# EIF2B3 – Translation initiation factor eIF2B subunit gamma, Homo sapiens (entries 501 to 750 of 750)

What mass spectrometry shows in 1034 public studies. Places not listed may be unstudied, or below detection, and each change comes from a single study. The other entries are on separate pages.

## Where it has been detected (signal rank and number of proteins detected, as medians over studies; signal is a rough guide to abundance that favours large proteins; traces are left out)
* glioblastoma stem cells  no. 2000 of 3400 (1 study)
* HepAD38 cells  no. 2300 of 4400 (1 study)
* brown adipocytes  no. 1900 of 3100 (1 study)
* white matter  no. 2500 of 5200 (2 studies, 2300 to 2700)
* SK-N-SH cells (Homo sapiens with Japanese encephalitis virus)  no. 2000 of 3200 (1 study)
* Panc 10.05 cells  no. 2600 of 5500 (1 study)
* pancreatic stellate cells  no. 2300 of 4200 (1 study)
* HSB-2 cells  no. 2000 of 3300 (1 study)
* OV231 cells  no. 3000 of 7200 (1 study)
* SK-N-SH cells (Homo sapiens with West Nile virus)  no. 2000 of 3200 (1 study)
* coronary artery smooth muscle cells  no. 2100 of 3600 (2 studies, 1800 to 2400)
* CHLA-266 cells  no. 1800 of 2700 (1 study)
* CD8+ CAR-T cells  no. 2800 of 6400 (1 study)
* valve interstitial cells  no. 3100 of 7600 (1 study)
* naive pluripotent stem cells  no. 2300 of 4300 (1 study)
* circulating osteoprogenitor cells  no. 1900 of 2900 (1 study)
* CD4+CCR6+ T cells  no. 2500 of 5000 (1 study)
* trophectoderm stem cells  no. 2000 of 3000 (1 study)
* choroid plexus organoids  no. 2800 of 6300 (1 study)
* KGN cells  no. 2400 of 4600 (2 studies, 2400 to 2500)
* Huh7 xenograft tumor (Homo sapiens with Mus musculus)  no. 2400 of 4400 (1 study)
* HFF-1 cells (Homo sapiens with Monkeypox virus)  no. 2000 of 3000 (1 study)
* intestinal epithelial cell monolayers  no. 2700 of 5500 (1 study)
* diffuse intrinsic pontine glioma cells  no. 2100 of 3300 (1 study)
* brain  no. 2600 of 5100 (3 studies, 2200 to 3200)
* stem cell-derived cerebral organoids  no. 2700 of 5600 (1 study)
* lung microvascular endothelial cells  no. 2500 of 4600 (1 study)
* Purkinje cells  no. 2100 of 3400 (1 study)
* B cells  no. 2500 of 4900 (2 studies, 1700 to 3400)
* IGROV1 cells  no. 2600 of 5200 (1 study)
* IMR-90 cells  no. 3200 of 7500 (1 study)
* MKL-1 cells (Homo sapiens with Merkel cell polyomavirus)  no. 2300 of 3900 (1 study)
* Caki-2 cells  no. 2100 of 3300 (1 study)
* AsPC-1 cells  no. 2700 of 5300 (2 studies, 2400 to 2900)
* tonsil  no. 2600 of 5000 (1 study)
* brain organoids (Homo sapiens with Oropouche virus)  no. 2700 of 5200 (1 study)
* skin-derived mast cells  no. 2400 of 4100 (1 study)
* intermediate monocytes  no. 2400 of 4100 (1 study)
* right atrium  no. 2700 of 5200 (2 studies, 2400 to 2900)
* UPMM2 cells  no. 2000 of 3000 (1 study)
* HEK293T cells (Homo sapiens with Severe acute respiratory syndrome coronavirus 2)  no. 2700 of 5200 (1 study)
* CD34+ bone marrow cells  no. 2400 of 4100 (1 study)
* lung adenocarcinoma cells  no. 3100 of 7100 (2 studies, 2500 to 3700)
* ERα-CALUX cells  no. 2600 of 4700 (1 study)
* NCI-H23 cells  no. 2900 of 6100 (2 studies, 2200 to 3500)
* BeWo b30 cells  no. 2200 of 3400 (1 study)
* pelvis bone marrow  no. 2800 of 5500 (1 study)
* frontal cortex  no. 2300 of 3700 (1 study)
* myocardium  no. 2900 of 6000 (1 study)
* 92-1 cells  no. 2000 of 2900 (1 study)
* activated CD4+ T cells  no. 2200 of 3400 (1 study)
* MCF7 and T47D cells  no. 3300 of 7400 (1 study)
* SK-N-SH cells  no. 2200 of 3300 (1 study)
* SK-HEP-1 cells  no. 2300 of 3600 (1 study)
* mature monocyte-derived dendritic cells (Homo sapiens with human herpesvirus 2)  no. 2300 of 3800 (1 study)
* occipital cortex  no. 2400 of 3800 (1 study)
* transplanted colon organoids  no. 2600 of 4700 (1 study)
* kidney tubules  no. 2700 of 5000 (1 study)
* NCI-H838 cells  no. 2100 of 3100 (1 study)
* SW48 cells  no. 2200 of 3400 (1 study)
* thoracic aorta  no. 3200 of 6800 (1 study)
* PEO1 cells  no. 3100 of 6300 (1 study)
* iPSC-derived cardiomyocyte differentiation culture  no. 2500 of 4400 (1 study)
* monocytes  no. 2400 of 3900 (1 study)
* low-grade serous ovarian carcinoma cell lines  no. 2900 of 5500 (1 study)
* astrocytes  no. 2700 of 4800 (2 studies, 2500 to 2900)
* breast tumor  no. 2700 of 4900 (3 studies, 1700 to 3200)
* HMEC-1 cells  no. 2200 of 3300 (1 study)
* urothelial tumoroids  no. 2400 of 3800 (1 study)
* A549 cells (Homo sapiens with Influenza A virus)  no. 3300 of 7100 (4 studies, 2300 to 3300)
* RH36 cells  no. 2500 of 4300 (1 study)
* ChiPS4 cells  no. 2400 of 3900 (1 study)
* 3D bone model  no. 2300 of 3300 (1 study)
* monocyte-derived mature dendritic cells  no. 2400 of 3900 (1 study)
* EA.hy926 cells  no. 3500 of 7900 (2 studies, 3200 to 3700)
* differentiated neural progenitor cells  no. 3000 of 5900 (1 study)
* hepatocytes  no. 2700 of 4800 (4 studies, 2200 to 3300)
* AGS cells  no. 2800 of 5300 (3 studies, 2500 to 3100)
* astrocytes (Homo sapiens with Severe acute respiratory syndrome coronavirus 2)  no. 2900 of 5600 (1 study)
* peripheral blood mononuclear cells  no. 3100 of 6300 (3 studies, 2000 to 3100)
* PeTa cells  no. 2400 of 3700 (1 study)
* BxPC-3 cells  no. 2300 of 3400 (2 studies)
* CA1 region of hippocampus  no. 2900 of 5300 (1 study)
* astrocytes (Homo sapiens with Human immunodeficiency virus 1 with Severe acute respiratory syndrome coronavirus 2)  no. 3000 of 5600 (1 study)
* vertebra bone marrow  no. 2900 of 5400 (1 study)
* mature monocyte-derived dendritic cells (Homo sapiens with human herpesvirus 1)  no. 2500 of 3800 (1 study)
* SCaBER cells  no. 3000 of 5400 (1 study)
* perirhinal cortex  no. 2800 of 4900 (1 study)
* liver metastasis  no. 3400 of 7000 (1 study)
* Tig120 fibroblasts  no. 2400 of 3500 (1 study)
* monocyte-derived mature dendritic cells (Homo sapiens with Human alphaherpesvirus 2)  no. 2500 of 3900 (1 study)
* skin  no. 3000 of 5200 (3 studies, 2200 to 3700)
* cerebellum  no. 2600 of 3900 (1 study)
* kidney cortex  no. 3200 of 6200 (1 study)
* metastatic pancreatic ductal adenocarcinoma tumor  no. 3400 of 7000 (1 study)
* NLF cells  no. 2500 of 3600 (1 study)
* HSMM-C3 cells  no. 2700 of 4100 (1 study)
* exocrine pancreas parenchyma  no. 3200 of 5900 (1 study)
* HK-2 cells  no. 2800 of 4600 (2 studies, 2400 to 3200)
* subcutaneous adipose tissue  no. 2900 of 4800 (2 studies, 2300 to 3500)
* CD4+ CAR-T cells  no. 3000 of 5100 (1 study)
* stem cell-derived cardiomyocyte aggregates  no. 2600 of 4000 (1 study)
* jejunal mucosa  no. 3400 of 6400 (1 study)
* monocyte-derived mature dendritic cells (Homo sapiens with Human alphaherpesvirus 1)  no. 2600 of 3900 (1 study)
* hippocampus  no. 2900 of 4700 (2 studies, 2600 to 3200)
* tumor-associated macrophages  no. 2900 of 4700 (2 studies, 1600 to 4200)
* mature monocyte-derived dendritic cells  no. 2600 of 3800 (1 study)
* Burkitt lymphoma tumor  no. 3000 of 4900 (1 study)
* vertebra  no. 3300 of 5700 (1 study)
* jejunal enterocytes  no. 3400 of 6200 (1 study)
* lung tumor  no. 3300 of 5700 (4 studies, 2000 to 4900)
* heart  no. 2800 of 4200 (1 study)
* entorhinal cortex  no. 3000 of 4800 (1 study)
* HMC3 cells  no. 3900 of 8100 (2 studies, 3600 to 4200)
* blood neutrophils  no. 2900 of 4500 (2 studies, 2700 to 3100)
* brainstem  no. 2800 of 4000 (1 study)
* pluripotent stem cell-derived neurons  no. 2800 of 4100 (1 study)
* Capan-2 cells  no. 3100 of 4900 (1 study)
* stem cell-derived islets  no. 3000 of 4700 (1 study)
* urinary bladder  no. 3000 of 4600 (1 study)
* HK-2 cells (Homo sapiens with Severe acute respiratory syndrome coronavirus 2)  no. 3000 of 4300 (1 study)
* iPSC-derived cardioids  no. 3000 of 4600 (1 study)
* pelvis  no. 3300 of 5400 (1 study)
* OE33 cells  no. 3300 of 5500 (1 study)
* CD4+ T cells  no. 4000 of 7700 (2 studies, 3700 to 4400)
* oral squamous cell carcinoma  no. 3100 of 4600 (1 study)
* peripheral blood AML blasts  no. 3400 of 5500 (1 study)
* intestinal organoid monolayers (Homo sapiens with microbial community)  no. 3700 of 6300 (1 study)
* craniopharyngioma  no. 3400 of 5300 (1 study)
* pleura  no. 3500 of 5500 (1 study)
* colon mucosa  no. 3300 of 4900 (1 study)
* cerebral cortex  no. 3600 of 5500 (2 studies)
* neutrophils  no. 3400 of 5000 (1 study)
* interventricular septum  no. 3700 of 5400 (1 study)
* hippocampal graft (Homo sapiens with Mus musculus)  no. 4400 of 7600 (1 study)
* LGG275 astrocytoma cells  no. 3700 of 5300 (1 study)
* pancreatic neuroendocrine neoplasm  no. 4300 of 7000 (1 study)
* liver spheroids  no. 4000 of 5900 (1 study)
* colon cancer cells  no. 4100 of 6100 (1 study)

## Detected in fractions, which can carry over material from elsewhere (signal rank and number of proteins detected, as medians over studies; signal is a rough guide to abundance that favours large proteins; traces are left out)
* frontal cortex, sarkosyl-insoluble fraction  no. 400 of 2100 (1 study)
* fibroblasts, cytosol  no. 680 of 6100 (1 study)
* fibroblasts, cytosol (Homo sapiens with Murine respirovirus)  no. 690 of 5900 (1 study)
* HBEC34-KT cells, culture medium  no. 730 of 5000 (1 study)
* K562 cells, NP-40-soluble fraction  no. 790 of 5400 (1 study)
* HEK293 cells, cytosol  no. 640 of 3500 (1 study)
* fibroblasts, organelles (Homo sapiens with Murine respirovirus)  no. 1100 of 6700 (1 study)
* fibroblasts, organelles  no. 1100 of 6700 (1 study)
* iPSC-derived cortical neurons, insoluble fraction  no. 870 of 3200 (1 study)
* HEK293F cells, cytoplasm  no. 1300 of 5700 (1 study)
* Huh7 cells, cytoplasm  no. 1300 of 5700 (1 study)
* HEK293T cells, microsomes  no. 1500 of 6400 (1 study)
* rhabdomyosarcoma cells, membranes  no. 1300 of 4500 (1 study)
* engineered vascular tissue, ECM-enriched extract (guanidine)  no. 1900 of 7800 (1 study)
* engineered vascular tissue, soluble extract  no. 2100 of 8100 (1 study)

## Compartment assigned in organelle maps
* cytosol  NCI-H2009 cells, NCI-H727 cells, U2OS cells, iNeurons

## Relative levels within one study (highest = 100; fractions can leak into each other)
* COR-L24 cells 100, TT cells 54, KYSE-270 cells 46, SU.86.86 cells 37
* U2OS cells 100, HEK293T cells 73, RPE1 cells 59, HCT116 cells 46
* HLE cells 100, HuH-1 cells 96, HLF cells 90, SNU-387 cells 90, down to Hep3B cells 48
* K562 cells 100, Jurkat cells 61, LPS141 cells 59, BLM cells 56, down to NCI-H2030 cells 30
* PANC-1 cells 100, HPAC cells 69, MIA PaCa-2 cells 63, SW1990 cells 59, down to AsPC-1 cells 35
* HLE cells 100, HuH-1 cells 96, Huh-6 cells 90, HLF cells 89, down to Hep3B cells 48
* CaOV3 cells 100, JHOC-5 cells 92, OVSAHO cells 90, SK-OV-3 cells 74, down to IGROV1 cells 33
* fractions of neural stem cells: cytosol 100, whole 84, nucleus 39
* K562 cells 100, MOLM-16 cells 68, NOMO-1 cells 49
* fractions of HEK293T cells: whole 100, microsomes 95, REEP5-positive ER membrane vesicles 37
* fractions of MDA-MB-231 cells: small extracellular vesicles 100, blebbisomes 51, motile vesicles 45, large extracellular vesicles 27

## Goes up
* human A1847 ovarian cancer cells | dBET6-resistant vs parental | 1.6x (n=4)
* primary B cells isolated from human peripheral blood and cultured | EBV infection (4 days) vs uninfected | 1.5x (n=3)
* human Calu-3 cells | SARS-CoV-2 infection (24 h) vs mock | 1.8x (n=3)
* primary chronic lymphocytic leukemia B cells from peripheral blood of patients, cultured ex vivo | 96 h after BCR stimulation vs before stimulation | 1.5x (n=6)
* crude chromatin fraction of human HEK293 cells | heat shock vs control | 2.2x (n=3)
* crude chromatin fraction of human HEK293 cells | heat shock followed by recovery vs control | 1.8x (n=3)
* human HT-29 colorectal adenocarcinoma cells | 25 µM mitragynine (24 h) vs DMSO vehicle | 1.8x (n=5)
* H9 human embryonic stem cells differentiating into induced neurons by NGN2 induction | day 2 vs day 0 of neuronal differentiation | 1.4x (n=2)
* H9 human embryonic stem cells differentiating into induced neurons by NGN2 induction | day 10 vs day 0 of neuronal differentiation | 1.5x (n=2)
* H9 human embryonic stem cells differentiating into induced neurons by NGN2 induction | day 12 vs day 0 of neuronal differentiation | 1.6x (n=2)
* day-12 induced neurons derived from human H9 embryonic stem cells | ATG12 knockout vs wild type | 2x (n=3)
* human iPSC-derived cells carrying doxycycline-inducible NGN2, cultured feeder-free | day 7 of neuronal induction vs undifferentiated iPSCs | 2.1x (n=3)
* human iPSC-derived cells carrying doxycycline-inducible NGN2, cultured feeder-free | day 14 of neuronal induction vs undifferentiated iPSCs | 1.9x (n=3)
* human NGN3-inducible iPSC-derived neurons (NGN3m line) differentiated in culture | day 3 vs day 0 of doxycycline-induced NGN3 differentiation | 1.7x (n=3)
* formalin-fixed paraffin-embedded liver tissue from patients with hepatocellular carcinoma | lymphocyte-rich hepatocellular carcinoma vs adjacent normal tissue | 1.6x (n=13)
* laser-microdissected cells from FFPE lymph node tissue of a patient with composite lymphoma | classical Hodgkin lymphoma cells vs small lymphocytic lymphoma cells | 3.3x (n=4, technical repeats)
* human MDA-MB-231 breast cancer cells vs human MCF-10A breast epithelial cells | MDA-MB-231 triple-negative breast cancer cells vs non-tumorigenic MCF-10A cells | 4.6x (n=9)
* human RD embryonal rhabdomyosarcoma cells | STAU1 knockdown vs control | 1.6x (n=3)

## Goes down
* human bone marrow reticulocytes vs human circulating reticulocytes isolated from peripheral blood | bone marrow (immature) reticulocytes vs circulating reticulocytes | quantified only in circulating reticulocytes (n=4)
* human neocortex-derived neuroepithelial stem cell cultures | 60 days of differentiation vs undifferentiated stem cells | 1.9x (n=3)
* human neocortex-derived neuroepithelial stem cell cultures | 90 days of differentiation vs undifferentiated stem cells | 1.8x (n=3)
* human neocortex-derived neuroepithelial stem cell cultures | 120 days of differentiation vs undifferentiated stem cells | 1.7x (n=2)
* microdissected parenchymal regions of pancreas from pancreatic ductal adenocarcinoma patients | neoplastic parenchyma vs histologically healthy acinar parenchyma | 2.4x (n=9)
* human HEK293T cells | chronic heat stress 39 °C for 4 days vs 37 °C, wild type | 1.7x (n=3)
* human induced pluripotent stem cells undergoing hepatogenic differentiation | day 12 of hepatogenic differentiation vs day 0 undifferentiated | 1.7x (n=4)
* human Ff-I01 iPSCs differentiated into hepatocyte-like cells in 2D culture | day 11 of differentiation vs day 0 iPSCs | 1.3x (n=3)
* human Ff-I01 iPSCs differentiated into hepatocyte-like cells in 2D culture | day 13 of differentiation vs day 0 iPSCs | 1.7x (n=3)
* human Ff-I01 iPSCs differentiated into hepatocyte-like cells in 2D culture | day 17 of differentiation vs day 0 iPSCs | 2.6x (n=2)
* human Ff-I01 iPSCs differentiated into hepatocyte-like cells in 2D culture | day 21 of differentiation vs day 0 iPSCs | 1.6x (n=3)
* human jejunal enteroids derived from adult stem cells | apical-out suspension culture vs Matrigel culture, both in differentiation medium for 6 days | 1.6x (n=4)
* human K562 cells with SNORD127 gene inactivated | PMA vs untreated, in SNORD127-inactivated cells | 1.5x (n=3)
* human K562 cells with SNORD91A gene inactivated | PMA vs untreated, in SNORD91A-inactivated cells | 1.6x (n=4)
* formalin-fixed paraffin-embedded pancreas tissue from people | acinar cell carcinoma vs normal | 1.8x (n=9)
* formalin-fixed paraffin-embedded pancreas tissue from people | pancreatoblastoma vs normal | 1.9x (n=9)
* formalin-fixed paraffin-embedded pancreas tissue from people | pancreatic ductal adenocarcinoma vs normal | 1.9x (n=9)
* human PaTu-8902 pancreatic cancer cells | 500 nM brequinar (7 days) vs DMSO | 1.5x (n=3)
* human PC-3 prostate cancer cells | long-term zinc treatment vs untreated | 1.5x (n=3)
* laser-microdissected cells from formalin-fixed prostate tissue of a patient with signet ring cell carcinoma | signet ring carcinoma cells vs non-cancerous epithelial cells | 1.8x (n=3)
* human ReNcell neural stem cells differentiated into neurons | day 8 vs day 0 of neuronal induction, 2D culture | 1.4x (n=2)
* human SH-SY5Y neuroblastoma cells | retinoic acid in 3% FBS for 6 days vs undifferentiated | 1.5x (n=3)
* patient-derived SU-DIPGXIII diffuse midline glioma cells | FB23-2 (8 µM, 24 h) vs DMSO | 2x (n=3)
* chromatin fraction of human U2OS cells | H2O2 (20 min) vs untreated | 3x (n=4)
* tissue-engineered human veins | reconditioning with whole blood vs decellularized | 1.6x (n=15)

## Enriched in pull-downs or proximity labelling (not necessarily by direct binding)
* pull-downs with NeutrAvidin beads from lysates of human bone marrow stromal cells | sHA1 pull-down vs biotin alone | quantified only in sHA1 (n=5)
* anti-V5 pull-downs from human COV318 ovarian cancer cells | V5-CT45 pull-down vs V5 alone | quantified only in COV318 V5-CT45 (n=3)
* streptavidin pull-downs of mitochondrial fractions from human cultured cells expressing TurboID (BF) fusions | NDUFA9 pull-down vs mitochondrial-targeted control, empty vector, DMSO | quantified only in NDUFA9 empty DMSO (n=3)
* streptavidin pull-downs of mitochondrial fractions from human cultured cells expressing TurboID (BF) fusions | ATP5A pull-down vs mitochondrial-targeted control, empty vector, DMSO | quantified only in ATP5A empty DMSO (n=3)
* tagged-bait pull-downs from human Flp-In T-REx 293 cells | ADAR1 p150 EAA mutant bait vs GFP control bait, no interferon | 7.6x (n=3)
* anti-HA pull-downs from human foreskin fibroblasts infected with Toxoplasma gondii | GRA35-HA pull-down vs untagged control pull-down | 3.2x (n=4)
* Sec61b pull-downs from human HEK293 cells | wild-type Sec61b pull-down vs control pull-down | 19x (n=2)
* Sec61b pull-downs from human HEK293 cells | wild-type Sec61b pull-down with ER stress-inducing drug vs control pull-down | 20x (n=2)
* StrepTactin pull-downs from human HEK293 Flp-In T-REx cells | wild-type FUBI-eS30-StHA pull-down vs HASt-GFP pull-down | quantified only in FUBI-eS30 WT (n=3)
* StrepTactin pull-downs from human HEK293 Flp-In T-REx cells | G74V FUBI-eS30-StHA pull-down vs HASt-GFP pull-down | quantified only in G74V mutant (n=3)
* anti-HA pull-downs from human HEK293 cells | P44L HA-N-MYC pull-down vs control pull-down | 2x (n=2)
* streptavidin pull-downs of biotinylated proteins from human HEK293 Flp-In cells expressing TurboID-RNF10 vs streptavidin pull-downs of biotinylated proteins from human HEK293 Flp-In cells expressing TurboID-eGFP | TurboID-RNF10 (24 h) pull-down vs TurboID-eGFP (6 h induction) pull-down | 2x (n=3)
* anti-FLAG pull-downs from human HEK293T cells | FLAG-h5MP1 wild-type pull-down vs control purification | 180x (n=2)
* Strep affinity pull-downs from human HEK293T cells | TwinStrep-AMPK alpha1 pull-down vs vector control pull-down | 7x (n=3)
* anti-AAK1 immunoprecipitates from human hTERT RPE1 cells | anti-AAK1 IP from wild-type vs AAK1 knockout cells | 11x (n=4)
* GFP-Trap pull-downs from lentivirally transduced human HUVECs | mEGFP-SEC22B pull-down vs mEGFP alone pull-down | 11x (n=3)
* centrosome-bait immunoprecipitates from iPSC-derived human neural stem cells (day 15) | CDK5RAP2 pull-down vs no-antibody control, DMSO-treated | quantified only in CDK5RAP2 DMSO (n=4)
* centrosome-bait immunoprecipitates from iPSC-derived human neural stem cells (day 15) | CDK5RAP2 pull-down vs no-antibody control, both nocodazole-treated | quantified only in CDK5RAP2 nocodazole (n=4)
* centrosome-bait immunoprecipitates from iPSC-derived human neurons (day 40) | CDK5RAP2 pull-down vs no-antibody control | quantified only in CDK5RAP2 (n=4)
* RNA-binding protein pull-downs from human Jurkat T cells co-incubated with EVs from RBE cells | EV RNA-tagged pull-down vs control, 3 h co-incubation | quantified only in EV RNA 3 h (n=3)
* RNA-binding protein pull-downs from human Jurkat T cells co-incubated with EVs from RBE cells | EV RNA-tagged pull-down vs control, 5 h co-incubation | quantified only in EV RNA 5 h (n=3)
* anti-EVI1 immunoprecipitates from nuclear lysates of human MUTZ3 cells vs IgG control immunoprecipitates from nuclear lysates of human MUTZ3 cells | EVI1 IP vs IgG IP, in 4x PLASS control cells | quantified only in EVI1 IP PLASS (n=3)
* anti-V5 pull-downs from human OVCAR5 ovarian cancer cells | V5-CT45 pull-down vs V5 alone | quantified only in OVCAR5 V5-CT45 (n=3)
* pull-downs from nuclear and chromatin lysates of human THP-1 cells | CDK11 pull-down vs rabbit IgG, OTS964-treated cells | quantified only in CDK11 OTS964 (n=3)
* anti-GFP pull-downs from human U2OS cells | GFP-FAM134B pull-down vs GFP alone | quantified only in FAM134B DMSO (n=3)
* streptavidin pull-downs of APEX-biotinylated proteins from tetracycline-induced human U2OS cells under sodium arsenate stress | G3BP1-APEX vs NES-APEX pull-down, both with QUMA-1 and arsenate stress | 2.1x (n=4)

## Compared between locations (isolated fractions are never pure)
* Homo sapiens CD4+ T cells | nucleus vs cytosol, resting cells | 3.6x lower (n=3)
* Homo sapiens CD4+ T cells | membrane/organelle fraction vs cytosol, resting cells | 3.1x lower (n=3)
* Homo sapiens cultured cells | nucleus vs cytoplasm in mock-infected cells | 2.7x lower (n=4)
* Homo sapiens | HCT116 vs HCT15 cells, both with BSA vehicle | 1.5x lower (n=6)
* Homo sapiens HEK293F cells | nuclear fraction vs cytoplasmic fraction | 3.9x lower (n=4)
* human HEK293T cells expressing cleavable epitope-tagged SEC61b | microsomes vs cell lysate | 1.4x higher (n=3)
* Homo sapiens | HLE cells vs PH5CH hepatocytes | 1.7x higher (n=3)
* Homo sapiens | Huh-7 Lunet hepatoma cells vs HEK293 cells | 1.8x lower (n=4)
* Homo sapiens | hiPS cells vs HEK293 cells, both carrying inducible KRAB-dCas9 | 2.6x lower (n=3)
* Homo sapiens | KURAMOCHI vs CAOV3 cells | 1.6x lower (n=6)
* extracellular vesicles from human MDA-MB-231 breast cancer cells | MoVes vs small EVs | 2x lower (n=3)
* human neural stem cells | nucleus vs whole cell input | 1.8x lower (n=4)
* human neural stem cells | nucleus vs cytosol | 2.3x lower (n=4)
* Homo sapiens | islets vs exocrine tissue, non-pregnant | 1.6x lower (n=6)

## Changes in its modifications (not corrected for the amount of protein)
* K208 acetylation (Q9NR50): human HAP1 cells | HDAC3 knockout with catalytically inactive HDAC3 vs wild type | 1.4x lower (n=3)